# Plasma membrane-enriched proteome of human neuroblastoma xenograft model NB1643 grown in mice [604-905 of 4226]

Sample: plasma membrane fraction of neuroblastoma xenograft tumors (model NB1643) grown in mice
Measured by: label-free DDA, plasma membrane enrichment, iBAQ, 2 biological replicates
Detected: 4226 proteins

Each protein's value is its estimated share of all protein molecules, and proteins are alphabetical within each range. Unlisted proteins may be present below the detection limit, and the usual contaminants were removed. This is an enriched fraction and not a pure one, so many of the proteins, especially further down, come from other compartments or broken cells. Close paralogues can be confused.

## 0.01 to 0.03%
ABCB6 – ATP-binding cassette sub-family B member 6 [usual location: cell membrane and mitochondrion]
ABCC1 – Multidrug resistance-associated protein 1 [usual location: cell membrane and basolateral cell membrane]
ACAT2 – Acetyl-CoA acetyltransferase, cytosolic [usual location: cytoplasm and cytosol]
ACSL1 – Long-chain-fatty-acid--CoA ligase 1 [usual location: mitochondrion and peroxisome]
ACTN4 – Alpha-actinin-4 [usual location: nucleus and cytoplasm]
ADAM10 – Disintegrin and metalloproteinase domain-containing protein 10 [usual location: cell membrane and Golgi]
ADH5 – Alcohol dehydrogenase class-3 [usual location: cytoplasm]
ADPGK – ADP-dependent glucokinase [usual location: secreted]
AGK – Acylglycerol kinase, mitochondrial [usual location: mitochondrion]
AK1 – Adenylate kinase isoenzyme 1 [usual location: cytoplasm]
AKR1A1 – Aldo-keto reductase family 1 member A1 [usual location: cytoplasm and cytosol]
ALB – Albumin [usual location: secreted]
ALDH3A2 – Aldehyde dehydrogenase family 3 member A2 [usual location: microsome membrane and endoplasmic reticulum]
ALDH7A1 – Alpha-aminoadipic semialdehyde dehydrogenase [usual location: cytoplasm and cytosol]
ALDOC – Fructose-bisphosphate aldolase C
ALG5 – Dolichyl-phosphate beta-glucosyltransferase [usual location: endoplasmic reticulum]
ALK – ALK tyrosine kinase receptor [usual location: cell membrane]
ANP32B – Acidic leucine-rich nuclear phosphoprotein 32 family member B [usual location: nucleus and cytoplasm]
AP2A2 – AP-2 complex subunit alpha-2 [usual location: cell membrane and membrane]
APH1A – Gamma-secretase subunit APH-1A [usual location: endoplasmic reticulum and Golgi]
ARF5 – ADP-ribosylation factor 5 [usual location: Golgi and cytoplasm]
ARHGAP1 – Rho GTPase-activating protein 1 [usual location: cytoplasm]
ARPC1A – Actin-related protein 2/3 complex subunit 1A [usual location: cytoplasm and cytoskeleton]
ATAD1 – Outer mitochondrial transmembrane helix translocase [usual location: mitochondrion and peroxisome]
ATIC – Bifunctional purine biosynthesis protein ATIC [usual location: cytoplasm and cytosol]
ATL1 – Atlastin-1 [usual location: endoplasmic reticulum and Golgi]
ATP13A1 – Endoplasmic reticulum transmembrane helix translocase [usual location: endoplasmic reticulum]
ATP2B3 – Plasma membrane calcium-transporting ATPase 3 [usual location: cell membrane and presynaptic cell membrane]
ATP6V1D – V-type proton ATPase subunit D [usual location: membrane and cytoplasmic vesicle]
ATP6V1H – V-type proton ATPase subunit H [usual location: cytoplasmic vesicle and clathrin-coated vesicle membrane]
ATXN10 – Ataxin-10 [usual location: cytoplasm and perinuclear region]
BAX – Apoptosis regulator BAX [usual location: mitochondrion and cytoplasm]
BOLA2 – BolA-like protein 2 [usual location: cytoplasm and nucleus]
BUB3 – Mitotic checkpoint protein BUB3 [usual location: nucleus and chromosome]
C12orf57 – Protein C10 [usual location: cytoplasm]
CADM1 – Cell adhesion molecule 1 [usual location: cell membrane and synapse]
CAMKV – CaM kinase-like vesicle-associated protein [usual location: cell membrane and cytoplasmic vesicle membrane]
CAPZB – F-actin-capping protein subunit beta [usual location: cytoplasm and cytoskeleton]
CASK – Peripheral plasma membrane protein CASK [usual location: nucleus and cytoplasm]
CCDC47 – PAT complex subunit CCDC47 [usual location: endoplasmic reticulum and rough endoplasmic reticulum membrane]
CD44 – CD44 antigen [usual location: cell membrane and cell projection]
CDC37 – Hsp90 co-chaperone Cdc37 [usual location: cytoplasm]
CDK6 – Cyclin-dependent kinase 6 [usual location: cytoplasm and nucleus]
CDO1 – Cysteine dioxygenase type 1
CDS2 – Phosphatidate cytidylyltransferase 2 [usual location: endoplasmic reticulum]
CEND1 – Cell cycle exit and neuronal differentiation protein 1 [usual location: membrane]
CERS2 – Ceramide synthase 2 [usual location: endoplasmic reticulum]
CHCHD3 – MICOS complex subunit MIC19 [usual location: mitochondrion and cytoplasm]
CHMP4B – Charged multivesicular body protein 4b [usual location: cytoplasm and cytosol]
CHMP5 – Charged multivesicular body protein 5 [usual location: cytoplasm and cytosol]
CIRBP – Cold-inducible RNA-binding protein [usual location: nucleus and nucleoplasm]
CKMT1A – Creatine kinase U-type, mitochondrial [usual location: mitochondrion]
CLIC1 – Chloride intracellular channel protein 1 [usual location: nucleus and cytoplasm]
CNBP – CCHC-type zinc finger nucleic acid binding protein [usual location: nucleus and cytoplasm]
COPB1 – Coatomer subunit beta [usual location: cytoplasm and Golgi]
COPS6 – COP9 signalosome complex subunit 6 [usual location: nucleus and cytoplasm]
COX7A2L – Cytochrome c oxidase subunit 7A2-like, mitochondrial [usual location: mitochondrion]
CPNE3 – Copine-3 [usual location: nucleus and cytoplasm]
CSNK2A1/CSNK2A3 – Casein kinase II subunit alpha [usual location: nucleus]
CTSD – Cathepsin D [usual location: lysosome and melanosome]
CUTA – Protein CutA
CXADR – Coxsackievirus and adenovirus receptor [usual location: cell membrane and basolateral cell membrane]
DCTN1 – Dynactin subunit 1 [usual location: cytoplasm and cytoskeleton]
DDAH2 – Putative hydrolase DDAH2 [usual location: cytoplasm and mitochondrion]
DDX39A – ATP-dependent RNA helicase DDX39A [usual location: nucleus and cytoplasm]
DDX5 – Probable ATP-dependent RNA helicase DDX5 [usual location: nucleus and nucleolus]
DERL2 – Derlin-2 [usual location: endoplasmic reticulum]
DHCR24 – Delta(24)-sterol reductase [usual location: endoplasmic reticulum and Golgi]
DHX9 – ATP-dependent RNA helicase A [usual location: nucleus and nucleoplasm]
DIABLO – Diablo IAP-binding mitochondrial protein [usual location: mitochondrion and cytoplasm]
DNAJA1 – DnaJ homolog subfamily A member 1 [usual location: membrane and cytoplasm]
DPY30 – Protein dpy-30 homolog [usual location: nucleus and Golgi]
DSTN – Destrin
DYNC1LI2 – Cytoplasmic dynein 1 light intermediate chain 2 [usual location: cytoplasm and cytoskeleton]
EHD1 – EH domain-containing protein 1 [usual location: recycling endosome membrane and early endosome membrane]
EIF1 – Eukaryotic translation initiation factor 1 [usual location: cytoplasm]
ELAVL4 – ELAV-like protein 4 [usual location: cytoplasm and perikaryon]
ELMOD2 – ELMO domain-containing protein 2
ELOC – Elongin-C [usual location: nucleus]
EMC1 – ER membrane protein complex subunit 1 [usual location: endoplasmic reticulum]
EMC2 – ER membrane protein complex subunit 2 [usual location: endoplasmic reticulum]
EMC3 – ER membrane protein complex subunit 3 [usual location: endoplasmic reticulum]
EMC8 – ER membrane protein complex subunit 8 [usual location: endoplasmic reticulum]
EMD – Emerin [usual location: nucleus]
EPB41L1 – Band 4.1-like protein 1 [usual location: cytoplasm and cytoskeleton]
ERH – Enhancer of rudimentary homolog [usual location: nucleus]
ERLIN2 – Erlin-2 [usual location: endoplasmic reticulum]
ESD – S-formylglutathione hydrolase [usual location: cytoplasm and cytoplasmic vesicle]
ESYT1 – Extended synaptotagmin-1 [usual location: endoplasmic reticulum and cell membrane]
FAM162A – Protein FAM162A [usual location: mitochondrion]
FARSA – Phenylalanine--tRNA ligase alpha subunit [usual location: cytoplasm]
FEN1 – Flap endonuclease 1 [usual location: nucleus and nucleolus]
FKBP2 – Peptidyl-prolyl cis-trans isomerase FKBP2 [usual location: endoplasmic reticulum]
FKBP3 – Peptidyl-prolyl cis-trans isomerase FKBP3 [usual location: nucleus]
FKBP8 – Peptidyl-prolyl cis-trans isomerase FKBP8 [usual location: mitochondrion]
GAL – Galanin peptides [usual location: secreted]
GFRA2 – GDNF family receptor alpha-2 [usual location: cell membrane]
GLG1 – Golgi apparatus protein 1 [usual location: Golgi and cytoplasm]
GPX7 – Glutathione peroxidase 7 [usual location: secreted]
GSTO1 – Glutathione S-transferase omega-1 [usual location: cytoplasm and cytosol]
H1-10 – Histone H1.10 [usual location: nucleus and chromosome]
H1-3 – Histone H1.3 [usual location: nucleus and chromosome]
HADHA – Trifunctional enzyme subunit alpha, mitochondrial [usual location: mitochondrion]
HDGF – Hepatoma-derived growth factor [usual location: nucleus and cytoplasm]
HIGD2A – HIG1 domain family member 2A, mitochondrial [usual location: mitochondrion]
HM13 – Signal peptide peptidase [usual location: endoplasmic reticulum and membrane]
HMGB3 – High mobility group protein B3 [usual location: nucleus and chromosome]
HNRNPC – Heterogeneous nuclear ribonucleoproteins C1/C2 [usual location: nucleus]
HNRNPL – Heterogeneous nuclear ribonucleoprotein L [usual location: nucleus and nucleoplasm]
HNRNPM – Heterogeneous nuclear ribonucleoprotein M [usual location: nucleus and nucleolus]
HSD17B10 – 3-hydroxyacyl-CoA dehydrogenase type-2 [usual location: mitochondrion]
IER3IP1 – Immediate early response 3-interacting protein 1 [usual location: endoplasmic reticulum]
IGFBPL1 – Insulin-like growth factor-binding protein-like 1 [usual location: secreted]
ILF3 – Interleukin enhancer-binding factor 3 [usual location: nucleus and nucleolus]
IRGQ – Immunity-related GTPase family Q protein [usual location: lysosome and cytoplasmic vesicle]
IST1 – IST1 homolog [usual location: cytoplasmic vesicle and cytoplasm]
ITFG1 – T-cell immunomodulatory protein [usual location: secreted and membrane]
JUP – Junction plakoglobin [usual location: cell junction and adherens junction]
KDELR1 – ER lumen protein-retaining receptor 1 [usual location: Golgi and cytoplasmic vesicle]
KHDRBS1 – KH domain-containing, RNA-binding, signal transduction-associated protein 1 [usual location: nucleus and cytoplasm]
KIF21A – Kinesin-like protein KIF21A [usual location: cytoplasm and cytoskeleton]
KIF5B – Kinesin-1 heavy chain [usual location: cytoplasm and cytoskeleton]
KIF5C – Kinesin heavy chain isoform 5C [usual location: cytoplasm and cytoskeleton]
KLC1 – Kinesin light chain 1 [usual location: cell projection and growth cone]
KRAS – GTPase KRas [usual location: cell membrane and endomembrane system]
KRTCAP2 – Dolichyl-diphosphooligosaccharide--protein glycosyltransferase subunit KCP2 [usual location: endoplasmic reticulum]
LAMP1 – Lysosome-associated membrane glycoprotein 1 [usual location: lysosome and endosome membrane]
LAMTOR2 – Ragulator complex protein LAMTOR2 [usual location: late endosome membrane and lysosome]
LIN7A – Protein lin-7 homolog A [usual location: cell membrane and basolateral cell membrane]
LPAR1 – Lysophosphatidic acid receptor 1 [usual location: cell surface and cell membrane]
LRRC57 – Leucine-rich repeat-containing protein 57 [usual location: membrane]
LSM2 – U6 snRNA-associated Sm-like protein LSm2 [usual location: nucleus]
LSM5 – U6 snRNA-associated Sm-like protein LSm5 [usual location: nucleus]
MAOB – Amine oxidase [flavin-containing] B [usual location: mitochondrion]
MAP1LC3A – Microtubule-associated protein 1 light chain 3 alpha [usual location: cytoplasmic vesicle and autophagosome membrane]
MAP2K2 – Dual specificity mitogen-activated protein kinase kinase 2 [usual location: cytoplasm and membrane]
MAPRE1 – Microtubule-associated protein RP/EB family member 1 [usual location: cytoplasm and cytoskeleton]
MAPT – Microtubule-associated protein tau [usual location: cytoplasm and cytosol]
MAT2A – S-adenosylmethionine synthase isoform type-2
MLEC – Malectin [usual location: endoplasmic reticulum]
MOB1A/MOB1B – MOB kinase activator 1A
MPZL1 – Myelin protein zero-like protein 1 [usual location: membrane]
MRPL12 – Large ribosomal subunit protein bL12m [usual location: mitochondrion]
MT-CO2 – Cytochrome c oxidase subunit 2 [usual location: mitochondrion]
MT-CO3 – Cytochrome c oxidase subunit 3 [usual location: mitochondrion]
MTHFD1 – C-1-tetrahydrofolate synthase, cytoplasmic [usual location: cytoplasm]
MYH9 – Myosin-9 [usual location: cytoplasm and cytoskeleton]
MYL6B – Myosin light chain 6B
MYO1B – Unconventional myosin-Ib
NAPB – Beta-soluble NSF attachment protein [usual location: membrane]
NARS1 – Asparagine--tRNA ligase, cytoplasmic [usual location: cytoplasm]
NASP – Nuclear autoantigenic sperm protein [usual location: cytoplasm and nucleus]
NCLN – BOS complex subunit NCLN [usual location: endoplasmic reticulum]
NDRG3 – Protein NDRG3
NDUFA10 – NADH dehydrogenase [ubiquinone] 1 alpha subcomplex subunit 10, mitochondrial [usual location: mitochondrion]
NDUFA2 – NADH dehydrogenase [ubiquinone] 1 alpha subcomplex subunit 2 [usual location: mitochondrion]
NDUFA4 – Cytochrome c oxidase subunit NDUFA4 [usual location: mitochondrion]
NDUFA6 – NADH dehydrogenase [ubiquinone] 1 alpha subcomplex subunit 6 [usual location: mitochondrion]
NDUFA9 – NADH dehydrogenase [ubiquinone] 1 alpha subcomplex subunit 9, mitochondrial [usual location: mitochondrion]
NDUFB10 – NADH dehydrogenase [ubiquinone] 1 beta subcomplex subunit 10 [usual location: mitochondrion]
NDUFB11 – NADH dehydrogenase [ubiquinone] 1 beta subcomplex subunit 11, mitochondrial [usual location: mitochondrion]
NDUFS2 – NADH dehydrogenase [ubiquinone] iron-sulfur protein 2, mitochondrial [usual location: mitochondrion]
NDUFS5 – NADH dehydrogenase [ubiquinone] iron-sulfur protein 5 [usual location: mitochondrion]
NDUFS8 – NADH dehydrogenase [ubiquinone] iron-sulfur protein 8, mitochondrial [usual location: mitochondrion]
NDUFV2 – NADH dehydrogenase [ubiquinone] flavoprotein 2, mitochondrial [usual location: mitochondrion]
NNT – NAD(P) transhydrogenase, mitochondrial [usual location: mitochondrion]
NPEPPS – Puromycin-sensitive aminopeptidase [usual location: cytoplasm and cytosol]
NUCB1 – Nucleobindin-1 [usual location: Golgi and cytoplasm]
NUCKS1 – Nuclear ubiquitous casein and cyclin-dependent kinase substrate 1 [usual location: nucleus and chromosome]
NUMA1 – Nuclear mitotic apparatus protein 1 [usual location: nucleus and nucleoplasm]
NUP62 – Nuclear pore glycoprotein p62 [usual location: nucleus and nuclear pore complex]
OCIAD1 – OCIA domain-containing protein 1 [usual location: endosome]
PA2G4 – Proliferation-associated protein 2G4 [usual location: cytoplasm and nucleus]
PACC1 – Proton-activated chloride channel [usual location: cell membrane]
PAFAH1B1 – Platelet-activating factor acetylhydrolase IB subunit beta [usual location: cytoplasm and cytoskeleton]
PARK7 – Parkinson disease protein 7 [usual location: cell membrane and cytoplasm]
PCNA – Proliferating cell nuclear antigen [usual location: nucleus]
PCOLCE – Procollagen C-endopeptidase enhancer 1 [usual location: secreted]
PDCD6IP – Programmed cell death 6-interacting protein [usual location: cytoplasm and cytosol]
PEA15 – Astrocytic phosphoprotein PEA-15 [usual location: cytoplasm]
PFDN4 – Prefoldin subunit 4 [usual location: nucleus and cytoplasm]
PFDN5 – Prefoldin subunit 5 [usual location: nucleus and cytoplasm]
PFN2 – Profilin-2 [usual location: cytoplasm and cytoskeleton]
PI4K2A – Phosphatidylinositol 4-kinase type 2-alpha [usual location: Golgi and membrane raft]
PIN1 – Peptidyl-prolyl cis-trans isomerase NIMA-interacting 1 [usual location: nucleus and cytoplasm]
PIP4P1 – Type 1 phosphatidylinositol 4,5-bisphosphate 4-phosphatase [usual location: late endosome membrane and lysosome]
PIP4P2 – Type 2 phosphatidylinositol 4,5-bisphosphate 4-phosphatase [usual location: late endosome membrane and lysosome]
PLD3 – 5'-3' exonuclease PLD3 [usual location: endoplasmic reticulum and lysosome]
PLXNB2 – Plexin-B2 [usual location: cell membrane]
PMVK – Phosphomevalonate kinase [usual location: cytoplasm and cytosol]
PRDX4 – Peroxiredoxin-4 [usual location: cytoplasm and endoplasmic reticulum]
PRKACA – cAMP-dependent protein kinase catalytic subunit alpha [usual location: cytoplasm and cell membrane]
PRKAR1A – cAMP-dependent protein kinase type I-alpha regulatory subunit [usual location: cell membrane]
PRKAR2B – cAMP-dependent protein kinase type II-beta regulatory subunit [usual location: cytoplasm and cell membrane]
PRPF19 – Pre-mRNA-processing factor 19 [usual location: nucleus and nucleoplasm]
PSEN2 – Presenilin-2 [usual location: endoplasmic reticulum and Golgi]
PSMA3 – Proteasome subunit alpha type-3 [usual location: cytoplasm and nucleus]
PSMB2 – Proteasome subunit beta type-2 [usual location: cytoplasm and nucleus]
PSMB4 – Proteasome subunit beta type-4 [usual location: cytoplasm and nucleus]
PSMB5 – Proteasome subunit beta type-5 [usual location: cytoplasm and nucleus]
PSMB6 – Proteasome subunit beta type-6 [usual location: cytoplasm and nucleus]
PSMC2 – 26S proteasome regulatory subunit 7 [usual location: cytoplasm]
PSMC4 – 26S proteasome regulatory subunit 6B [usual location: cytoplasm and nucleus]
PSMC5 – 26S proteasome regulatory subunit 8 [usual location: cytoplasm and nucleus]
PSMC6 – 26S proteasome regulatory subunit 10B [usual location: cytoplasm and nucleus]
PSMD13 – 26S proteasome non-ATPase regulatory subunit 13
PSME1 – Proteasome activator complex subunit 1
PTGFRN – Prostaglandin F2 receptor negative regulator [usual location: endoplasmic reticulum and Golgi]
PYCR1 – Pyrroline-5-carboxylate reductase 1, mitochondrial [usual location: mitochondrion]
RAB1B – Ras-related protein Rab-1B [usual location: cytoplasm and membrane]
RAB2B – Ras-related protein Rab-2B [usual location: cell membrane and endoplasmic reticulum]
RAB5B – Ras-related protein Rab-5B [usual location: cell membrane and early endosome membrane]
RAB6D – Ras-related protein Rab-6D
RAB8A – Ras-related protein Rab-8A [usual location: cell membrane and Golgi]
RAE1 – mRNA export factor RAE1 [usual location: cytoplasm and nucleus]
RANGAP1 – Ran GTPase-activating protein 1 [usual location: cytoplasm and nucleus]
RAP2A – Ras-related protein Rap-2a [usual location: midbody and cell projection]
RAP2B – Ras-related protein Rap-2b [usual location: recycling endosome membrane]
RBM3 – RNA-binding protein 3 [usual location: nucleus and cytoplasm]
RBX1 – E3 ubiquitin-protein ligase RBX1 [usual location: cytoplasm and nucleus]
RDH11 – Retinol dehydrogenase 11 [usual location: endoplasmic reticulum]
RER1 – Protein RER1 [usual location: Golgi]
RHOG – Rho-related GTP-binding protein RhoG [usual location: cell membrane]
RPA3 – Replication protein A 14 kDa subunit [usual location: nucleus]
RPL26 – Large ribosomal subunit protein uL24 [usual location: cytoplasm]
RPL36A – Large ribosomal subunit protein eL42 [usual location: cytoplasm]
RPS16 – Small ribosomal subunit protein uS9 [usual location: cytoplasm and nucleus]
RPS19 – Small ribosomal subunit protein eS19 [usual location: cytoplasm and nucleus]
RPS21 – Small ribosomal subunit protein eS21 [usual location: cytoplasm and cytosol]
RPS24 – Small ribosomal subunit protein eS24 [usual location: cytoplasm and nucleus]
RPS3A – Small ribosomal subunit protein eS1 [usual location: cytoplasm and nucleus]
RPS4X – Small ribosomal subunit protein eS4, X isoform [usual location: cytoplasm and nucleus]
RPS9 – Small ribosomal subunit protein uS4 [usual location: cytoplasm and nucleus]
RRAS2 – Ras-related protein R-Ras2 [usual location: cell membrane and Golgi]
RUSF1 – RUS family member 1 [usual location: membrane]
SCAMP2 – Secretory carrier-associated membrane protein 2 [usual location: Golgi and recycling endosome membrane]
SCRN1 – Secernin-1 [usual location: cytoplasm]
SDCBP – Syntenin-1 [usual location: cell junction and focal adhesion]
SEC63 – Translocation protein SEC63 homolog [usual location: endoplasmic reticulum]
SELENOF – Selenoprotein F [usual location: endoplasmic reticulum]
SEPTIN11 – Septin-11 [usual location: cytoplasm and cytoskeleton]
SEPTIN6 – Septin-6 [usual location: cytoplasm and cytoskeleton]
SEPTIN9 – Septin-9 [usual location: cytoplasm and cytoskeleton]
SERBP1 – SERPINE1 mRNA-binding protein 1 [usual location: cytoplasm and nucleus]
SERPINH1 – Serpin H1 [usual location: endoplasmic reticulum]
SEZ6L2 – Seizure 6-like protein 2 [usual location: cell membrane and endoplasmic reticulum]
SKP1 – S-phase kinase-associated protein 1
SLC1A4 – Neutral amino acid transporter A [usual location: membrane and melanosome]
SLC1A5 – Neutral amino acid transporter B(0) [usual location: cell membrane and melanosome]
SLC25A1 – Tricarboxylate transport protein, mitochondrial [usual location: mitochondrion]
SLC25A13 – Electrogenic aspartate/glutamate antiporter SLC25A13, mitochondrial [usual location: mitochondrion]
SLC25A24 – Mitochondrial adenyl nucleotide antiporter SLC25A24 [usual location: mitochondrion]
SLC25A5 – ADP/ATP translocase 2 [usual location: mitochondrion and membrane]
SLC25A6 – ADP/ATP translocase 3 [usual location: mitochondrion and membrane]
SLC38A2 – Sodium-coupled neutral amino acid symporter 2 [usual location: cell membrane]
SLC6A2 – Sodium-dependent noradrenaline transporter [usual location: cell membrane and cell projection]
SMPD3 – Sphingomyelin phosphodiesterase 3 [usual location: Golgi and cell membrane]
SORD – Sorbitol dehydrogenase [usual location: mitochondrion and cell projection]
SORT1 – Sortilin [usual location: Golgi and endosome membrane]
SRC – Proto-oncogene tyrosine-protein kinase Src [usual location: cell membrane and mitochondrion]
SRPRB – Signal recognition particle receptor subunit beta [usual location: endoplasmic reticulum]
SRSF1 – Serine/arginine-rich splicing factor 1 [usual location: cytoplasm and nucleus]
SSB – Lupus La protein [usual location: nucleus]
SSR1 – Translocon-associated protein subunit alpha [usual location: endoplasmic reticulum]
STT3A – Dolichyl-diphosphooligosaccharide--protein glycosyltransferase subunit STT3A [usual location: endoplasmic reticulum]
STX2 – Syntaxin-2 [usual location: membrane]
STX6 – Syntaxin-6 [usual location: Golgi and recycling endosome membrane]
STX8 – Syntaxin-8 [usual location: membrane]
SURF4 – Surfeit locus protein 4 [usual location: endoplasmic reticulum and Golgi]
SYNCRIP – Heterogeneous nuclear ribonucleoprotein Q [usual location: cytoplasm and microsome]
SYT11 – Synaptotagmin-11 [usual location: cytoplasmic vesicle membrane and perikaryon]
SYTL4 – Synaptotagmin-like protein 4 [usual location: membrane and cell membrane]
TKT – Transketolase
TM9SF4 – Transmembrane 9 superfamily member 4 [usual location: membrane and Golgi]
TMEM109 – Voltage-gated monoatomic cation channel TMEM109 [usual location: nucleus and endoplasmic reticulum]
TMEM167A – Protein kish-A [usual location: Golgi]
TMEM35A – Novel acetylcholine receptor chaperone [usual location: peroxisome and cytoplasmic vesicle]
TMEM9 – Proton-transporting V-type ATPase complex assembly regulator TMEM9 [usual location: lysosome and late endosome membrane]
TMPO – Lamina-associated polypeptide 2, isoform alpha [usual location: nucleus and chromosome]
TP53I11 – Tumor protein p53-inducible protein 11 [usual location: membrane]
TRAP1 – Heat shock protein 75 kDa, mitochondrial [usual location: mitochondrion]
TSN – Translin [usual location: cytoplasm and nucleus]
TSPAN13 – Tetraspanin-13 [usual location: membrane]
TUFM – Elongation factor Tu, mitochondrial [usual location: mitochondrion]
TXNDC12 – Thioredoxin domain-containing protein 12 [usual location: endoplasmic reticulum]
UBA2 – SUMO-activating enzyme subunit 2 [usual location: cytoplasm and nucleus]
UBA5 – Ubiquitin-like modifier-activating enzyme 5 [usual location: cytoplasm and nucleus]
UBE2G2 – Ubiquitin-conjugating enzyme E2 G2 [usual location: endoplasmic reticulum and lipid droplet]
UBXN4 – UBX domain-containing protein 4 [usual location: endoplasmic reticulum and nucleus]
UFM1 – Ubiquitin-fold modifier 1 [usual location: nucleus and cytoplasm]
UGGT1 – UDP-glucose:glycoprotein glucosyltransferase 1 [usual location: endoplasmic reticulum]
UQCRQ – Cytochrome b-c1 complex subunit 8 [usual location: mitochondrion]
USP5 – Ubiquitin carboxyl-terminal hydrolase 5 [usual location: cytoplasm and stress granule]
VAMP4 – Vesicle-associated membrane protein 4 [usual location: Golgi]
VARS1 – Valine--tRNA ligase
VBP1 – Prefoldin subunit 3 [usual location: cytoplasm and nucleus]
VMP1 – Vacuole membrane protein 1 [usual location: endoplasmic reticulum and cell membrane]
VPS29 – Vacuolar protein sorting-associated protein 29 [usual location: cytoplasm and membrane]
VPS35 – Vacuolar protein sorting-associated protein 35 [usual location: cytoplasm and membrane]
VPS45 – Vacuolar protein sorting-associated protein 45 [usual location: Golgi and endosome membrane]
XPO5 – Exportin-5 [usual location: nucleus and cytoplasm]
YKT6 – Synaptobrevin homolog YKT6 [usual location: cytoplasm and cytosol]